# Polar metabolites in human T-cell lymphoma cell lines (HILIC LC-MS)

T-cell lymphoma lines that fall outside the main lymphoma subtypes were cultured untreated in IMDM or RPMI with fetal serum and extracted with cold 80% methanol. Polar metabolites were quantified by targeted HILIC liquid chromatography and triple-quadrupole mass spectrometry in positive mode. Each replicate is a different cell line.

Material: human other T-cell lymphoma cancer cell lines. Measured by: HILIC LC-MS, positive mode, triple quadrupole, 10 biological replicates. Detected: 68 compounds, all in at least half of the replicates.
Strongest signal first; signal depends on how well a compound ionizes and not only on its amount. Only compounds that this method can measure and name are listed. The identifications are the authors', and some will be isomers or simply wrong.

Proline; Choline; Betaine; Glutamic acid; Isoleucine; CAR 2:0; Leucine; Glutamine; Phenylalanine; Arginine; Creatine; Histidine; Putrescine: detected in 9 of 10; Glycerophosphocholine.
Thiamine; Valine; Taurine; Carnitine; Ornithine; Hydroxyproline; Butyrylcarnitine or Isobutyrylcarnitine; Gamma-butyrobetaine; Lysine; CAR 3:0; Tryptophan; Asparagine; Pyroglutamic acid; Aspartic acid.
Threonine; Creatinine; Alanine; Nicotinamide; Valerylcarnitine or Isovalerylcarnitine or 2-Methylbutyroylcarnitine; Methionine; Symmetric dimethylarginine or Asymmetric dimethylarginine; Serine; Tyrosine; GABA; 2'-Deoxycytidine; Dimethylglycine; Allantoin; Citrulline.
CAR 16:0; beta-Alanine: detected in 8 of 10; CAR 3:0;DC: detected in 9 of 10; 2'-Deoxyadenosine: detected in 8 of 10; Adenosine; Carnosine; Methionine sulfoxide; N-Carbamoyl-beta-alanine: detected in 8 of 10; CAR 18:1; Glycine: detected in 9 of 10; Xanthosine; CAR 14:0: detected in 8 of 10; CAR 6:0; NMMA.
S-Adenosylhomocysteine: detected in 9 of 10; CAR 18:0; Kynurenic acid; Acetylglycine: detected in 9 of 10; Serotonin: detected in 7 of 10; CAR 12:0: detected in 5 of 10; Hexose: detected in 6 of 10; CAR 20:4: detected in 9 of 10; 5-Hydroxyindoleacetic acid: detected in 8 of 10; Homocysteine: detected in 6 of 10; Anserine: detected in 7 of 10; Heptanoylcarnitine: detected in 6 of 10.

Proline, choline and betaine give the largest signals, followed by glutamate, isoleucine, acetylcarnitine and leucine. Deoxynucleosides including 2'-deoxycytidine and 2'-deoxyadenosine are detected, consistent with proliferating cells. Detector response differs between metabolites, so the order is not strictly one of concentration.